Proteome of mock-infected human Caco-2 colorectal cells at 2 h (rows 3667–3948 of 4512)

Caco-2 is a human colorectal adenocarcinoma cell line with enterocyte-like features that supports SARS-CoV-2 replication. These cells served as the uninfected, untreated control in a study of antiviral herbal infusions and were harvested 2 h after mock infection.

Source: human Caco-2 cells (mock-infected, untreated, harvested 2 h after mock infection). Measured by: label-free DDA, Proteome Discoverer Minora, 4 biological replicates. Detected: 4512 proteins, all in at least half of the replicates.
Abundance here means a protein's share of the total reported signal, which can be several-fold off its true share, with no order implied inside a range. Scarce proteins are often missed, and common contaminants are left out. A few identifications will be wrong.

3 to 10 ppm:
  ABRAXAS2 (BRISC complex subunit Abraxas 2) [Q15018]
  ACBD6 (Acyl-CoA-binding domain-containing protein 6) [Q9BR61]
  ACOT1 (Acyl-coenzyme A thioesterase 1) [Q86TX2]
  ACTR1B (Beta-centractin) [P42025]
  AFG2A (ATPase family gene 2 protein homolog A) [Q8NB90]
  AFTPH (Aftiphilin) [Q6ULP2]
  AGO2 (Protein argonaute-2) [Q9UKV8]
  AGTRAP (Type-1 angiotensin II receptor-associated protein) [Q6RW13]
  AIDA (Axin interactor, dorsalization-associated protein) [Q96BJ3]
  AJUBA (LIM domain-containing protein ajuba) [Q96IF1]
  ALDH4A1 (Delta-1-pyrroline-5-carboxylate dehydrogenase, mitochondrial) [P30038]
  ALG8 (Dolichyl pyrophosphate Glc1Man9GlcNAc2 alpha-1,3-glucosyltransferase) [Q9BVK2]
  AMPD2 (AMP deaminase 2) [Q01433]
  ANKRD28 (Serine/threonine-protein phosphatase 6 regulatory ankyrin repeat subunit A) [O15084]
  ANXA13 (Annexin A13) [P27216]
  AP1M2 (AP-1 complex subunit mu-2) [Q9Y6Q5]
  AP1S1 (AP-1 complex subunit sigma-1A) [P61966]
  ARHGAP12 (Rho GTPase-activating protein 12) [Q8IWW6]
  ARHGEF12 (Rho guanine nucleotide exchange factor 12) [Q9NZN5]
  ARMC8 (Armadillo repeat-containing protein 8) [Q8IUR7]
  ASRGL1 (Isoaspartyl peptidase/L-asparaginase) [Q7L266]
  ATG16L1 (Autophagy-related protein 16-1) [Q676U5]
  ATM (Serine-protein kinase ATM) [Q13315]
  ATP11A (Phospholipid-transporting ATPase IH) [P98196]
  ATP7B (Copper-transporting ATPase 2) [P35670]
  BAZ1A (Bromodomain adjacent to zinc finger domain protein 1A) [Q9NRL2]
  BDH2 (Dehydrogenase/reductase SDR family member 6) [Q9BUT1]
  BET1L (BET1-like protein) [Q9NYM9]
  BRCC3 (Lys-63-specific deubiquitinase BRCC36) [P46736]
  BRD4 (Bromodomain-containing protein 4) [O60885]
  BRK1 (Protein BRICK1) [Q8WUW1]
  C15orf40 (UPF0235 protein C15orf40) [Q8WUR7]
  CASP7 (Caspase-7) [P55210]
  cbsl (Cystathionine beta-synthase-like protein) [P0DN79]
  CCDC12 (Coiled-coil domain-containing protein 12) [Q8WUD4]
  CCDC50 (Coiled-coil domain-containing protein 50) [Q8IVM0]
  CCDC97 (Coiled-coil domain-containing protein 97) [Q96F63]
  CCNY (Cyclin-Y) [Q8ND76]
  CDC34 (Ubiquitin-conjugating enzyme E2 R1) [P49427]
  CDHR5 (Cadherin-related family member 5) [Q9HBB8]
  CETN2 (Centrin-2) [P41208]
  CHCHD1 (Small ribosomal subunit protein mS37) [Q96BP2]
  CHEK2 (Serine/threonine-protein kinase Chk2) [O96017]
  CHM (Rab proteins geranylgeranyltransferase component A 1) [P24386]
  CLASP1 (CLIP-associating protein 1) [Q7Z460]
  CLCN5 (H(+)/Cl(-) exchange transporter 5) [P51795]
  CLIC5 (Chloride intracellular channel protein 5) [Q9NZA1]
  CMTM4 (CKLF-like MARVEL transmembrane domain-containing protein 4) [Q8IZR5]
  CNOT6 (CCR4-NOT transcription complex subunit 6) [Q9ULM6]
  COG3 (Conserved oligomeric Golgi complex subunit 3) [Q96JB2]
  COG8 (Conserved oligomeric Golgi complex subunit 8) [Q96MW5]
  COL6A1 (Collagen alpha-1(VI) chain) [P12109]
  COMMD2 (COMM domain-containing protein 2) [Q86X83]
  COPS7B (COP9 signalosome complex subunit 7b) [Q9H9Q2]
  CORO7 (Coronin-7) [P57737]
  COX19 (Cytochrome c oxidase assembly protein COX19) [Q49B96]
  CRB3 (Protein crumbs homolog 3) [Q9BUF7]
  CREB1 (Cyclic AMP-responsive element-binding protein 1) [P16220]
  CRIPT (Cysteine-rich PDZ-binding protein) [Q9P021]
  CTU2 (Cytoplasmic tRNA 2-thiolation protein 2) [Q2VPK5]
  CXorf38 (Uncharacterized protein CXorf38) [Q8TB03]
  CYP20A1 (Cytochrome P450 20A1) [Q6UW02]
  D2HGDH (D-2-hydroxyglutarate dehydrogenase, mitochondrial) [Q8N465]
  DAGLB (Diacylglycerol lipase-beta) [Q8NCG7]
  DCAF8 (DDB1- and CUL4-associated factor 8) [Q5TAQ9]
  DCTN5 (Dynactin subunit 5) [Q9BTE1]
  DCTN6 (Dynactin subunit 6) [O00399]
  DECR2 (Peroxisomal 2,4-dienoyl-CoA reductase [(3E)-enoyl-CoA-producing]) [Q9NUI1]
  DHX35 (Probable ATP-dependent RNA helicase DHX35) [Q9H5Z1]
  DMAC2L (ATP synthase subunit s, mitochondrial) [Q99766]
  DMAP1 (DNA methyltransferase 1-associated protein 1) [Q9NPF5]
  DNAJB2 (DnaJ homolog subfamily B member 2) [P25686]
  DNTTIP1 (Deoxynucleotidyltransferase terminal-interacting protein 1) [Q9H147]
  DOCK6 (Dedicator of cytokinesis protein 6) [Q96HP0]
  DUS3L (tRNA-dihydrouridine(47) synthase [NAD(P)(+)]-like) [Q96G46]
  DUSP12 (Dual specificity protein phosphatase 12) [Q9UNI6]
  EHMT1 (Histone-lysine N-methyltransferase EHMT1) [Q9H9B1]
  ELMO2 (Engulfment and cell motility protein 2) [Q96JJ3]
  EMC3 (ER membrane protein complex subunit 3) [Q9P0I2]
  EMC6 (ER membrane protein complex subunit 6) [Q9BV81]
  EPS15 (Epidermal growth factor receptor substrate 15) [P42566]
  ERBB2 (Receptor tyrosine-protein kinase erbB-2) [P04626]
  ERLEC1 (Endoplasmic reticulum lectin 1) [Q96DZ1]
  ESRP2 (Epithelial splicing regulatory protein 2) [Q9H6T0]
  ETNK1 (Ethanolamine kinase 1) [Q9HBU6]
  EXD2 (Exonuclease 3'-5' domain-containing protein 2) [Q9NVH0]
  EXOC1 (Exocyst complex component 1) [Q9NV70]
  FAM114A2 (Protein FAM114A2) [Q9NRY5]
  FAM118B (Protein FAM118B) [Q9BPY3]
  FAM83B (Protein FAM83B) [Q5T0W9]
  FARS2 (Phenylalanine--tRNA ligase, mitochondrial) [O95363]
  FERMT2 (Fermitin family homolog 2) [Q96AC1]
  FGFR4 (Fibroblast growth factor receptor 4) [P22455]
  FHL3 (Four and a half LIM domains protein 3) [Q13643]
  FNTB (Protein farnesyltransferase subunit beta) [P49356]
  FOXP4 (Forkhead box protein P4) [Q8IVH2]
  GABPA (GA-binding protein alpha chain) [Q06546]
  GALNT7 (N-acetylgalactosaminyltransferase 7) [Q86SF2]
  GCC2 (GRIP and coiled-coil domain-containing protein 2) [Q8IWJ2]
  GCFC2 (Intron Large complex component GCFC2) [P16383]
  GEMIN2 (Gem-associated protein 2) [O14893]
  GGA2 (ADP-ribosylation factor-binding protein GGA2) [Q9UJY4]
  GINS1 (DNA replication complex GINS protein PSF1) [Q14691]
  GNG10 (Guanine nucleotide-binding protein G(I)/G(S)/G(O) subunit gamma-10) [P50151]
  GOLGA3 (Golgin subfamily A member 3) [Q08378]
  GOLT1B (Vesicle transport protein GOT1B) [Q9Y3E0]
  GPHN (Gephyrin) [Q9NQX3]
  GSDMD (Gasdermin-D) [P57764]
  GTF2H3 (General transcription factor IIH subunit 3) [Q13889]
  GUF1 (Translation factor GUF1, mitochondrial) [Q8N442]
  HAVCR1 (Hepatitis A virus cellular receptor 1) [Q96D42]
  HDAC6 (Protein deacetylase HDAC6) [Q9UBN7]
  HECTD1 (E3 ubiquitin-protein ligase HECTD1) [Q9ULT8]
  HPF1 (Histone PARylation factor 1) [Q9NWY4]
  HSBP1 (Heat shock factor-binding protein 1) [O75506]
  ICMT (Protein-S-isoprenylcysteine O-methyltransferase) [O60725]
  IL18 (Interleukin-18) [Q14116]
  IMP3 (U3 small nucleolar ribonucleoprotein protein IMP3) [Q9NV31]
  INPP1 (Inositol polyphosphate 1-phosphatase) [P49441]
  INTS13 (Integrator complex subunit 13) [Q9NVM9]
  ISOC2 (Isochorismatase domain-containing protein 2) [Q96AB3]
  ITM2B (Integral membrane protein 2B) [Q9Y287]
  KANSL1 (KAT8 regulatory NSL complex subunit 1) [Q7Z3B3]
  KAT7 (Histone acetyltransferase KAT7) [O95251]
  KDM5C (Lysine-specific demethylase 5C) [P41229]
  KDSR (3-ketodihydrosphingosine reductase) [Q06136]
  KEAP1 (Kelch-like ECH-associated protein 1) [Q14145]
  KIAA0319L (Dyslexia-associated protein KIAA0319-like protein) [Q8IZA0]
  KIF21A (Kinesin-like protein KIF21A) [Q7Z4S6]
  KNOP1 (Lysine-rich nucleolar protein 1) [Q1ED39]
  LAMTOR5 (Ragulator complex protein LAMTOR5) [O43504]
  LLGL2 (LLGL scribble cell polarity complex component 2) [Q6P1M3]
  LPCAT1 (Lysophosphatidylcholine acyltransferase 1) [Q8NF37]
  LRCH1 (Leucine-rich repeat and calponin homology domain-containing protein 1) [Q9Y2L9]
  MAGED1 (Melanoma-associated antigen D1) [Q9Y5V3]
  MAN1A1 (Mannosyl-oligosaccharide 1,2-alpha-mannosidase IA) [P33908]
  MAOB (Amine oxidase [flavin-containing] B) [P27338]
  MAP1LC3B (Microtubule-associated protein 1 light chain 3 beta) [Q9GZQ8]
  MAP3K20 (Mitogen-activated protein kinase kinase kinase 20) [Q9NYL2]
  MAP4K4 (Mitogen-activated protein kinase kinase kinase kinase 4) [O95819]
  MED16 (Mediator of RNA polymerase II transcription subunit 16) [Q9Y2X0]
  MED27 (Mediator of RNA polymerase II transcription subunit 27) [Q6P2C8]
  MED28 (Mediator of RNA polymerase II transcription subunit 28) [Q9H204]
  METTL14 (N(6)-adenosine-methyltransferase non-catalytic subunit METTL14) [Q9HCE5]
  METTL5 (rRNA N(6)-adenosine-methyltransferase METTL5) [Q9NRN9]
  MICU1 (Calcium uptake protein 1, mitochondrial) [Q9BPX6]
  MLYCD (Malonyl-CoA decarboxylase, mitochondrial) [O95822]
  MMP14 (Matrix metalloproteinase-14) [P50281]
  MPHOSPH6 (M-phase phosphoprotein 6) [Q99547]
  MPP1 (55 kDa erythrocyte membrane protein) [Q00013]
  MSRB2 (Methionine-R-sulfoxide reductase B2, mitochondrial) [Q9Y3D2]
  MT-ND5 (NADH-ubiquinone oxidoreductase chain 5) [P03915]
  MYLK (Myosin light chain kinase, smooth muscle) [Q15746]
  NAA30 (N-alpha-acetyltransferase 30) [Q147X3]
  NACC1 (Nucleus accumbens-associated protein 1) [Q96RE7]
  NAXD (ATP-dependent (S)-NAD(P)H-hydrate dehydratase) [Q8IW45]
  NBN (Nibrin) [O60934]
  NCAPG2 (Condensin-2 complex subunit G2) [Q86XI2]
  NCK1 (SH2/SH3 adapter protein NCK1) [P16333]
  NDUFA7 (NADH dehydrogenase [ubiquinone] 1 alpha subcomplex subunit 7) [O95182]
  NDUFB4 (NADH dehydrogenase [ubiquinone] 1 beta subcomplex subunit 4) [O95168]
  NECAP1 (Adaptin ear-binding coat-associated protein 1) [Q8NC96]
  NF1 (Neurofibromin) [P21359]
  NFATC2IP (NFATC2-interacting protein) [Q8NCF5]
  NFKB1 (Nuclear factor NF-kappa-B p105 subunit) [P19838]
  NHLRC3 (NHL repeat-containing protein 3) [Q5JS37]
  NHSL3 (NHS-like protein 3) [Q9P206]
  NKRF (NF-kappa-B-repressing factor) [O15226]
  NME4 (Nucleoside diphosphate kinase, mitochondrial) [O00746]
  NMRAL1 (NmrA-like family domain-containing protein 1) [Q9HBL8]
  NOMO2 (BOS complex subunit NOMO2) [Q5JPE7]
  NOPCHAP1 (NOP protein chaperone 1) [Q8N5I9]
  NRAS (GTPase NRas) [P01111]
  NRF1 (Nuclear respiratory factor 1) [Q16656]
  NRM (Nurim) [Q8IXM6]
  NSUN4 (5-cytosine rRNA methyltransferase NSUN4) [Q96CB9]
  NUDT3 (Diphosphoinositol polyphosphate phosphohydrolase 1) [O95989]
  NUF2 (Kinetochore protein Nuf2) [Q9BZD4]
  ORMDL2 (ORM1-like protein 2) [Q53FV1]
  OSBPL11 (Oxysterol-binding protein-related protein 11) [Q9BXB4]
  OXSM (3-oxoacyl-[acyl-carrier-protein] synthase, mitochondrial) [Q9NWU1]
  PARS2 (Probable proline--tRNA ligase, mitochondrial) [Q7L3T8]
  PDK1 ([Pyruvate dehydrogenase (acetyl-transferring)] kinase isozyme 1, mitochondrial) [Q15118]
  PEX3 (Peroxisomal biogenesis factor 3) [P56589]
  PI4K2A (Phosphatidylinositol 4-kinase type 2-alpha) [Q9BTU6]
  PINX1 (PIN2/TERF1-interacting telomerase inhibitor 1) [Q96BK5]
  PISD (Phosphatidylserine decarboxylase proenzyme, mitochondrial) [Q9UG56]
  PLPP3 (Phospholipid phosphatase 3) [O14495]
  PLSCR1 (Phospholipid scramblase 1) [O15162]
  PLXNA1 (Plexin-A1) [Q9UIW2]
  POLA1 (DNA polymerase alpha catalytic subunit) [P09884]
  POLA2 (DNA polymerase alpha subunit B) [Q14181]
  POLRMT (DNA-directed RNA polymerase, mitochondrial) [O00411]
  POP4 (Ribonuclease P protein subunit p29) [O95707]
  PPOX (Protoporphyrinogen oxidase) [P50336]
  PPP1R9B (Neurabin-2) [Q96SB3]
  PRKAB1 (5'-AMP-activated protein kinase subunit beta-1) [Q9Y478]
  PRKAR1B (cAMP-dependent protein kinase type I-beta regulatory subunit) [P31321]
  PRMT7 (Protein arginine N-methyltransferase 7) [Q9NVM4]
  PSEN1 (Presenilin-1) [P49768]
  PSMG3 (Proteasome assembly chaperone 3) [Q9BT73]
  PTDSS1 (Phosphatidylserine synthase 1) [P48651]
  PTK2 (Focal adhesion kinase 1) [Q05397]
  PTPN23 (Tyrosine-protein phosphatase non-receptor type 23) [Q9H3S7]
  PTPRK (Receptor-type tyrosine-protein phosphatase kappa) [Q15262]
  PUS7L (Pseudouridylate synthase PUS7L) [Q9H0K6]
  RALGAPB (Ral GTPase-activating protein subunit beta) [Q86X10]
  RBM7 (RNA-binding protein 7) [Q9Y580]
  RCE1 (CAAX prenyl protease 2) [Q9Y256]
  RDH13 (Retinol dehydrogenase 13) [Q8NBN7]
  RELL1 (RELT-like protein 1) [Q8IUW5]
  RGN (Regucalcin) [Q15493]
  RHOT1 (Mitochondrial Rho GTPase 1) [Q8IXI2]
  RNF113A (E3 ubiquitin-protein ligase RNF113A) [O15541]
  RNF2 (E3 ubiquitin-protein ligase RING2) [Q99496]
  RNGTT (mRNA-capping enzyme) [O60942]
  ROR1 (Inactive tyrosine-protein kinase transmembrane receptor ROR1) [Q01973]
  RPP40 (Ribonuclease P protein subunit p40) [O75818]
  RPS19BP1 (Active regulator of SIRT1) [Q86WX3]
  RPS6KA4 (Ribosomal protein S6 kinase alpha-4) [O75676]
  RPTOR (Regulatory-associated protein of mTOR) [Q8N122]
  RPUSD4 (Pseudouridylate synthase RPUSD4, mitochondrial) [Q96CM3]
  RRAGC (Ras-related GTP-binding protein C) [Q9HB90]
  RXRA (Retinoic acid receptor RXR-alpha) [P19793]
  SAPCD2 (Suppressor APC domain-containing protein 2) [Q86UD0]
  SCAF8 (SR-related and CTD-associated factor 8) [Q9UPN6]
  SCFD2 (Sec1 family domain-containing protein 2) [Q8WU76]
  SCPEP1 (Retinoid-inducible serine carboxypeptidase) [Q9HB40]
  SH2D4A (SH2 domain-containing protein 4A) [Q9H788]
  SH3BGRL (Adapter SH3BGRL) [O75368]
  SIGIRR (Single Ig IL-1-related receptor) [Q6IA17]
  SIL1 (Nucleotide exchange factor SIL1) [Q9H173]
  SIRPA (Tyrosine-protein phosphatase non-receptor type substrate 1) [P78324]
  SIRT3 (NAD-dependent protein deacetylase sirtuin-3, mitochondrial) [Q9NTG7]
  SKA3 (Spindle and kinetochore-associated protein 3) [Q8IX90]
  SLC12A7 (Solute carrier family 12 member 7) [Q9Y666]
  SLC25A19 (Mitochondrial thiamine pyrophosphate carrier) [Q9HC21]
  SLCO2B1 (Solute carrier organic anion transporter family member 2B1) [O94956]
  SMARCA1 (SWI/SNF-related matrix-associated actin-dependent regulator of chromatin subfamily A member 1) [P28370]
  SNRNP27 (U4/U6.U5 small nuclear ribonucleoprotein 27 kDa protein) [Q8WVK2]
  STX8 (Syntaxin-8) [Q9UNK0]
  SUN1 (SUN domain-containing protein 1) [O94901]
  SUZ12 (Polycomb protein SUZ12) [Q15022]
  TACC1 (Transforming acidic coiled-coil-containing protein 1) [O75410]
  TAF9 (Transcription initiation factor TFIID subunit 9) [Q16594]
  TBC1D9B (TBC1 domain family member 9B) [Q66K14]
  TEFM (Transcription elongation factor, mitochondrial) [Q96QE5]
  TEX264 (Testis-expressed protein 264) [Q9Y6I9]
  TGFBI (Transforming growth factor-beta-induced protein ig-h3) [Q15582]
  THUMPD3 (tRNA (guanine(6)-N(2))-methyltransferase THUMP3) [Q9BV44]
  TIA1 (Cytotoxic granule associated RNA binding protein TIA1) [P31483]
  TIMELESS (Protein timeless homolog) [Q9UNS1]
  TIMM22 (Mitochondrial import inner membrane translocase subunit Tim22) [Q9Y584]
  TMEM201 (Transmembrane protein 201) [Q5SNT2]
  TMF1 (TATA element modulatory factor) [P82094]
  TOP3A (DNA topoisomerase 3-alpha) [Q13472]
  TRIM14 (Tripartite motif-containing protein 14) [Q14142]
  TRIM16 (Tripartite motif-containing protein 16) [O95361]
  TRIM32 (E3 ubiquitin-protein ligase TRIM32) [Q13049]
  TRRAP (Transformation/transcription domain-associated protein) [Q9Y4A5]
  TTPAL (Alpha-tocopherol transfer protein-like) [Q9BTX7]
  UBR7 (Putative E3 ubiquitin-protein ligase UBR7) [Q8N806]
  UPF3B (Regulator of nonsense transcripts 3B) [Q9BZI7]
  UPK1B (Uroplakin-1b) [O75841]
  URB2 (Unhealthy ribosome biogenesis protein 2 homolog) [Q14146]
  USP24 (Ubiquitin carboxyl-terminal hydrolase 24) [Q9UPU5]
  VAC14 (Protein VAC14 homolog) [Q08AM6]
  VPS33B (Vacuolar protein sorting-associated protein 33B) [Q9H267]
  VRK2 (Serine/threonine-protein kinase VRK2) [Q86Y07]
  VTI1A (Vesicle transport through interaction with t-SNAREs homolog 1A) [Q96AJ9]
  WAC (WW domain-containing adapter protein with coiled-coil) [Q9BTA9]
  WASHC4 (WASH complex subunit 4) [Q2M389]
  WRAP53 (Telomerase Cajal body protein 1) [Q9BUR4]
  YRDC (Threonylcarbamoyl-AMP synthase) [Q86U90]
  ZFAND2B (AN1-type zinc finger protein 2B) [Q8WV99]
  ZFP91 (E3 ubiquitin-protein ligase ZFP91) [Q96JP5]
  ZMYM2 (Zinc finger MYM-type protein 2) [Q9UBW7]
  ZNF346 (Zinc finger protein 346) [Q9UL40]
  ZNF384 (Zinc finger protein 384) [Q8TF68]
  ZNF598 (E3 ubiquitin-protein ligase ZNF598) [Q86UK7]
  ZNF706 (Zinc finger protein 706) [Q9Y5V0]
  ZNF830 (Zinc finger protein 830) [Q96NB3]